**deoA – Thymidine phosphorylase, Escherichia coli**

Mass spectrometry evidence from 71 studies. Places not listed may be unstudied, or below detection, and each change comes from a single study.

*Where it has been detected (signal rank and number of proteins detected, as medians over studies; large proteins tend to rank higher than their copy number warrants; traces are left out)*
• cultured cells (Escherichia coli with Escherichia virus T7) | #350 of 2700 (1 study)
• adhered cells | #350 of 1000 (1 study)
• cultured cells | #460 of 1700 (61 studies, middle half 380 to 650)
• biofilm | #520 of 2100 (2 studies, 460 to 590)
• cultured cells (Escherichia coli with Piromyces finnis) | #480 of 1600 (1 study)
• cultured cells (Escherichia coli with Eggerthella lenta) | #460 of 1300 (1 study)
• cultured cells (Escherichia coli with Escherichia phage hildybeyeler) | #620 of 2400 (1 study)

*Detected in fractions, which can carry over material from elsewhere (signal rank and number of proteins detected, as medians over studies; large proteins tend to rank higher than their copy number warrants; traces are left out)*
• cultured cells, membrane vesicles | #290 of 1500 (1 study)
• cultured cells, membrane vesicles, gradient fraction 8 | #370 of 2000 (1 study)
• cultured cells, membrane vesicles, gradient fraction 7 | #460 of 2000 (1 study)
• cultured cells, membranes | #480 of 2000 (1 study)
• cultured cells, membrane vesicles, gradient fraction 11 | #520 of 1900 (1 study)
• cultured cells, soluble high molecular weight fraction | #530 of 1800 (1 study)

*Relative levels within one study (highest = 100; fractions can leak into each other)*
• fractions of cultured cells: membrane vesicles, gradient fraction 8 100, membrane vesicles 96, membrane vesicles, gradient fraction 7 76, membranes 74, down to membrane vesicles, gradient fraction 3 40

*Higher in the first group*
• Escherichia coli K-12 cells; editing-deficient IleRS vs wild-type IleRS, both with clpB deletion and norvaline added: 2.1× (n=4)
• Escherichia coli K-12 cells; valine added vs no addition, editing-deficient IleRS with clpB deletion: 1.7× (n=4)
• Escherichia coli K-12 cells; norvaline added vs no addition, editing-deficient IleRS with clpB deletion: 2.1× (n=4)
• Escherichia coli K-12 cells; valine added vs no addition, editing-deficient IleRS: 1.7× (n=4)
• Escherichia coli K-12 cells; norvaline added vs no addition, editing-deficient IleRS: 1.8× (n=4)
• Escherichia coli K-12 cultures grown in LB; carbon starvation (4 h in M9 salts without carbon) vs exponential growth in LB: 2× (n=2)
• Escherichia coli K-12 DH5α cells grown in M9LB medium; early stationary phase vs exponential phase: 1.7× (n=3)
• OOPS interphase (protein-RNA adducts) from UV-cross-linked Escherichia coli K-12 DH5α cells grown in M9LB medium; exponential phase vs lag phase: 1.5× (n=3)
• soluble fraction of E. coli delta metC cells grown in minimal medium to stationary phase; Resc4 expression vs natural metC expression: 1.5× (n=3)

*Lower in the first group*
• biofilms of Escherichia coli strain Ec223; TMN vs water control: 1.8× (n=4)
• Escherichia coli BW25113 cultures carrying the pMW118 vector; ssrA deletion vs wild type, both with pMW118 vector: 1.6× (n=3)
• Escherichia coli MG1655 cultures; ssrA deletion vs wild type, mid-log in LB: 1.6× (n=3)
• Escherichia coli W3110 Δrha cells carrying a rhamnose-inducible expression vector, grown in LB; periplasmic hGH production (DsbA signal peptide) vs empty vector: quantified only in empty vector (n=3)
• extraintestinal pathogenic Escherichia coli strain UTI89 grown in LB to mid-log phase; miaA deletion vs wild type: 6× (n=3)
• Escherichia coli K-12 MG1655 cells grown in Gutnick minimal medium and nitrogen-starved for 24 h; hfq deletion vs wild type: 2.7× (n=3)
• Escherichia coli ATCC 25922 grown to early stationary phase in Mueller-Hinton broth; nitroxoline-resistant mutant M10 vs wild type: 1.7× (n=4)
• Escherichia coli BW25113 cells grown anaerobically in LB with nitrate; tusA deletion vs wild type: 2.2× (n=3)
• Escherichia coli BW25113 cells grown anaerobically in LB with nitrate; mnmA deletion vs wild type: 2.6× (n=3)
• engineered formatotrophic Escherichia coli K4 strains carrying the mevalonate pathway plasmid; evolved K4Me2 vs K4e parental strain, during mevalonate production: 1.7× (n=4)
• Escherichia coli cells grown in M9 minimal medium; glucose plus casamino acids vs glucose only, strain LY177: 1.5× (n=3)

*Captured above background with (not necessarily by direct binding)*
• photoaffinity probe streptavidin pull-downs from Escherichia coli K-12 lysate; phosphohistidine analog probe pull-down vs methyl control probe pull-down: 50× (n=3)

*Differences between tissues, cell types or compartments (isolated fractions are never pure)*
• Escherichia coli K-12 MG1655 cells grown in LB to early stationary phase; Tris/Triton X-100-soluble fraction vs Tris-soluble fraction: quantified only in Tris-soluble (n=3)
• Escherichia coli cultured cells; outer membrane vesicles vs parent whole bacteria: 13× lower (n=3)